Saccharomyces cerevisiae SPA2 (Protein SPA2)

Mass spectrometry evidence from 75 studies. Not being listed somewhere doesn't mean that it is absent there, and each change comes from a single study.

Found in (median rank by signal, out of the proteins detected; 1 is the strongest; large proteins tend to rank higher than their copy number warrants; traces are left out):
* colonies  no. 910 of 2500 (1 study)
* cultured cells  no. 1100 of 3300 (67 studies, middle half 810 to 1500)

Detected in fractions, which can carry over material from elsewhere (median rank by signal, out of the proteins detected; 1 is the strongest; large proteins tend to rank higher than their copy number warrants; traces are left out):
* cultured cells, crude membranes  no. 110 of 3500 (1 study)
* cultured cells, carbonate-washed membranes  no. 160 of 2900 (1 study)
* cultured cells, ER membranes, Elo3 immunoisolation  no. 200 of 2100 (1 study)
* cultured cells, ER membranes, Rtn1 immunoisolation  no. 220 of 1600 (1 study)
* cultured cells, insoluble fraction  no. 680 of 3300 (1 study)

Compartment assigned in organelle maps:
* actin-associated (UniProt gives cell tip)  yeast cells
* actin cytoskeleton (UniProt gives cell tip)  yeast cells

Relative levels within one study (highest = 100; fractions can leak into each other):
* fractions of cultured cells: ER membranes, Rtn1 immunoisolation 100, crude membranes 72, carbonate-washed membranes 63, whole 41
* fractions of cultured cells: 30 kDa filter retentate 100, 50 kDa filter retentate 80, 100 kDa filter retentate 37

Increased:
* Zeocin vs untreated, in wild-type cells [chromatin fraction of alpha-factor G1-arrested Saccharomyces cerevisiae cells]: 1.3x (n=3)
* 42 °C for 30 min vs 25 °C, Hsf1-depleted Msn2/4-deleted cells [Saccharomyces cerevisiae anchor-away strain cells]: 1.6x (n=3)
* Hsf1 depletion with Msn2/Msn4 deletion vs control strain, at 42 °C for 30 min [Saccharomyces cerevisiae anchor-away strain cells]: 1.6x (n=3)

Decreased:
* NatA knockout vs wild type, both grown on glycerol [BY4741 yeast cells]: 2x (n=3)
* 37 °C for 60 min vs 25 °C, wild type [Saccharomyces cerevisiae cells]: 3.3x (n=3)
* ethanol vs glucose as carbon source, wild type [Saccharomyces cerevisiae cells]: 1.6x (n=4)

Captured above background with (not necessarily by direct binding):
* GFP-Sgt1 pull-down vs GFP alone, at 30 °C [anti-GFP pull-downs from Saccharomyces cerevisiae cells expressing GFP or GFP-Sgt1]: 2.4x (n=4)
* GFP-Sgt1 pull-down vs GFP alone, after heat shock at 42 °C for 30 min [anti-GFP pull-downs from Saccharomyces cerevisiae cells expressing GFP or GFP-Sgt1]: 2.4x (n=4)

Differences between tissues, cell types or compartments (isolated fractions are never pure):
* Elo3-isolated ER membranes vs whole cell lysate [Saccharomyces cerevisiae cells expressing Elo3 bait grown in SCD complete medium]: 1.4x higher (n=3)
* Rtn1-isolated ER membranes vs whole cell lysate [Saccharomyces cerevisiae cells expressing Rtn1 bait grown in SCD complete medium]: 1.6x higher (n=3)

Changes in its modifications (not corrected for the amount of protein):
* S1006 phosphorylation (P23201): starvation vs exponential growth [Saccharomyces cerevisiae BY4741 cells]: 6.3x lower (n=2)
* S1062 phosphorylation (P23201): nitrogen starvation vs exponential growth, wild type [Saccharomyces cerevisiae wild-type cells grown in synthetic dextrose complete medium]: 2.6x lower (n=6)
* S1062 phosphorylation (P23201): starvation vs exponential growth [Saccharomyces cerevisiae BY4741 cells]: 6.2x higher (n=2)
* S1076 phosphorylation (P23201): rapamycin for 1 h vs untreated, in npr1 deletion cells [Saccharomyces cerevisiae cells grown in synthetic dextrose complete medium]: 2.3x higher (n=3)
* S1076 phosphorylation (P23201): nitrogen starvation vs exponential growth, wild type [Saccharomyces cerevisiae wild-type cells grown in synthetic dextrose complete medium]: 1.9x higher (n=6)
* S1087 phosphorylation (P23201): nitrogen starvation vs exponential growth, wild type [Saccharomyces cerevisiae wild-type cells grown in synthetic dextrose complete medium]: 1.7x lower (n=6)
* S1122 phosphorylation (P23201): nitrogen starvation vs exponential growth, wild type [Saccharomyces cerevisiae wild-type cells grown in synthetic dextrose complete medium]: 2.3x lower (n=6)
* S1223 phosphorylation (P23201): nocodazole mitotic arrest (90 min) vs early S-phase (30 min) after release from G1 [W303 Saccharomyces cerevisiae cells synchronized in G1 with alpha factor and released]: 3.2x lower (n=3)
* S1223 phosphorylation (P23201): nitrogen starvation vs exponential growth, wild type [Saccharomyces cerevisiae wild-type cells grown in synthetic dextrose complete medium]: 1.7x lower (n=6)
* S1263 phosphorylation (P23201): starvation vs exponential growth [Saccharomyces cerevisiae BY4741 cells]: 3.2x lower (n=2)
* S182 phosphorylation (P23201): starvation vs exponential growth [Saccharomyces cerevisiae BY4741 cells]: 3.5x lower (n=2)
* S183 phosphorylation (P23201): starvation vs exponential growth [Saccharomyces cerevisiae BY4741 cells]: 2.7x lower (n=2)
* S227 phosphorylation (P23201): rapamycin for 1 h vs untreated, in npr1 deletion cells [Saccharomyces cerevisiae cells grown in synthetic dextrose complete medium]: 2.1x higher (n=3)
* S254 phosphorylation (P23201): starvation vs exponential growth [Saccharomyces cerevisiae BY4741 cells]: 3.7x lower (n=2)
* S274 phosphorylation (P23201): starvation vs exponential growth [Saccharomyces cerevisiae BY4741 cells]: quantified only in Exponential (n=2)
* S4 phosphorylation (P23201): nitrogen starvation vs exponential growth, wild type [Saccharomyces cerevisiae wild-type cells grown in synthetic dextrose complete medium]: 1.5x lower (n=6)
* S575 phosphorylation (P23201): rapamycin for 1 h vs untreated, in npr1 deletion cells [Saccharomyces cerevisiae cells grown in synthetic dextrose complete medium]: 1.8x lower (n=3)
* S575 phosphorylation (P23201): nitrogen starvation vs exponential growth, wild type [Saccharomyces cerevisiae wild-type cells grown in synthetic dextrose complete medium]: 1.6x lower (n=6)
* S575 phosphorylation (P23201): starvation vs exponential growth [Saccharomyces cerevisiae BY4741 cells]: 32x lower (n=2)
* S585 phosphorylation (P23201): 8 days of starvation vs exponential growth, both untreated [Saccharomyces cerevisiae cells grown in SD medium]: 5.2x lower (n=3)
* S585 phosphorylation (P23201): starvation vs exponential growth [Saccharomyces cerevisiae BY4741 cells]: 36x lower (n=2)
* S599 phosphorylation (P23201): 8 days of starvation vs exponential growth, both untreated [Saccharomyces cerevisiae cells grown in SD medium]: 26x lower (n=3)
* S599 phosphorylation (P23201): starvation vs exponential growth [Saccharomyces cerevisiae BY4741 cells]: 6.3x lower (n=2)
* S605 phosphorylation (P23201): PKA inhibitor vs untreated, in exponential growth [Saccharomyces cerevisiae cells grown in SD medium]: 4x higher (n=3)
* S605 phosphorylation (P23201): 8 days of starvation vs exponential growth, both untreated [Saccharomyces cerevisiae cells grown in SD medium]: 6x lower (n=3)
* S606 phosphorylation (P23201): PKA inhibitor vs untreated, in exponential growth [Saccharomyces cerevisiae cells grown in SD medium]: 3.2x higher (n=3)
* S646 phosphorylation (P23201): starvation vs exponential growth [Saccharomyces cerevisiae BY4741 cells]: 5.6x lower (n=2)
* S653 phosphorylation (P23201): nitrogen starvation vs exponential growth, wild type [Saccharomyces cerevisiae wild-type cells grown in synthetic dextrose complete medium]: 2.7x higher (n=6)
* S726 phosphorylation (P23201): nitrogen starvation vs exponential growth, wild type [Saccharomyces cerevisiae wild-type cells grown in synthetic dextrose complete medium]: 1.7x lower (n=6)
* S727 phosphorylation (P23201): nitrogen starvation vs exponential growth, wild type [Saccharomyces cerevisiae wild-type cells grown in synthetic dextrose complete medium]: 1.7x lower (n=6)
* S795 phosphorylation (P23201): nitrogen starvation vs exponential growth, wild type [Saccharomyces cerevisiae wild-type cells grown in synthetic dextrose complete medium]: 3.1x lower (n=6)
* S817 phosphorylation (P23201): starvation vs exponential growth [Saccharomyces cerevisiae BY4741 cells]: 3x lower (n=2)
* S820 phosphorylation (P23201): starvation vs exponential growth [Saccharomyces cerevisiae BY4741 cells]: 3.7x lower (n=2)
* S839 phosphorylation (P23201): nitrogen starvation vs exponential growth, wild type [Saccharomyces cerevisiae wild-type cells grown in synthetic dextrose complete medium]: 2x lower (n=6)
* S845 phosphorylation (P23201): nitrogen starvation vs exponential growth, wild type [Saccharomyces cerevisiae wild-type cells grown in synthetic dextrose complete medium]: 1.7x lower (n=6)
* S865 and/or S868 phosphorylation (P23201): heat shock vs exponential growth, both untreated [Saccharomyces cerevisiae cells grown in SD medium]: 2.3x higher (n=3)
* S868 phosphorylation (P23201): rim15 deletion vs wild type, both treated with rapamycin for 1 h [Saccharomyces cerevisiae cells grown in synthetic dextrose complete medium]: 2.3x lower (n=3)
* S868 phosphorylation (P23201): nitrogen starvation vs exponential growth, wild type [Saccharomyces cerevisiae wild-type cells grown in synthetic dextrose complete medium]: 2x lower (n=6)
* S883 phosphorylation (P23201): rim15 deletion vs wild type, both treated with rapamycin for 1 h [Saccharomyces cerevisiae cells grown in synthetic dextrose complete medium]: 2.6x lower (n=3)
* S883 phosphorylation (P23201): starvation vs exponential growth [Saccharomyces cerevisiae BY4741 cells]: 22x lower (n=2)
* S906 phosphorylation (P23201): rim15 deletion vs wild type, both treated with rapamycin for 1 h [Saccharomyces cerevisiae cells grown in synthetic dextrose complete medium]: 3x lower (n=3)
* S906 phosphorylation (P23201): rapamycin for 1 h vs untreated, in npr1 deletion cells [Saccharomyces cerevisiae cells grown in synthetic dextrose complete medium]: 1.7x higher (n=3)
* S910 phosphorylation (P23201): rim15 deletion vs wild type, both treated with rapamycin for 1 h [Saccharomyces cerevisiae cells grown in synthetic dextrose complete medium]: 2.5x lower (n=3)
* S958 phosphorylation (P23201): heat shock vs exponential growth, both untreated [Saccharomyces cerevisiae cells grown in SD medium]: 6x lower (n=3)
* S958 phosphorylation (P23201): starvation vs exponential growth [Saccharomyces cerevisiae BY4741 cells]: quantified only in Exponential (n=2)
* S961 phosphorylation (P23201): PKA inhibitor vs untreated, in exponential growth [Saccharomyces cerevisiae cells grown in SD medium]: 2.7x lower (n=3)
* S961 phosphorylation (P23201): heat shock vs exponential growth, both untreated [Saccharomyces cerevisiae cells grown in SD medium]: 2.9x lower (n=3)
* S970 phosphorylation (P23201): nitrogen starvation vs exponential growth, wild type [Saccharomyces cerevisiae wild-type cells grown in synthetic dextrose complete medium]: 1.7x higher (n=6)
* S970 phosphorylation (P23201): starvation vs exponential growth [Saccharomyces cerevisiae BY4741 cells]: 7.8x higher (n=2)
* S979 phosphorylation (P23201): starvation vs exponential growth [Saccharomyces cerevisiae BY4741 cells]: 16x lower (n=2)
* S986 phosphorylation (P23201): nitrogen starvation vs exponential growth, wild type [Saccharomyces cerevisiae wild-type cells grown in synthetic dextrose complete medium]: 1.5x higher (n=6)
* S988 phosphorylation (P23201): 8 days of starvation vs exponential growth, both untreated [Saccharomyces cerevisiae cells grown in SD medium]: 4x lower (n=3)
* S988 phosphorylation (P23201): nitrogen starvation vs exponential growth, wild type [Saccharomyces cerevisiae wild-type cells grown in synthetic dextrose complete medium]: 1.5x higher (n=6)
* T1060 phosphorylation (P23201): nitrogen starvation vs exponential growth, wild type [Saccharomyces cerevisiae wild-type cells grown in synthetic dextrose complete medium]: 2.8x lower (n=6)
* T220 phosphorylation (P23201): starvation vs exponential growth [Saccharomyces cerevisiae BY4741 cells]: 2.5x higher (n=2)
* T240 phosphorylation (P23201): starvation vs exponential growth [Saccharomyces cerevisiae BY4741 cells]: 1.9x lower (n=2)
* T242 phosphorylation (P23201): nitrogen starvation vs exponential growth, wild type [Saccharomyces cerevisiae wild-type cells grown in synthetic dextrose complete medium]: 2.9x lower (n=6)
* T243 phosphorylation (P23201): nitrogen starvation vs exponential growth, wild type [Saccharomyces cerevisiae wild-type cells grown in synthetic dextrose complete medium]: 1.8x lower (n=6)
* T612 phosphorylation (P23201): nitrogen starvation vs exponential growth, wild type [Saccharomyces cerevisiae wild-type cells grown in synthetic dextrose complete medium]: 2.5x lower (n=6)
* T613 phosphorylation (P23201): nitrogen starvation vs exponential growth, wild type [Saccharomyces cerevisiae wild-type cells grown in synthetic dextrose complete medium]: 2.8x lower (n=6)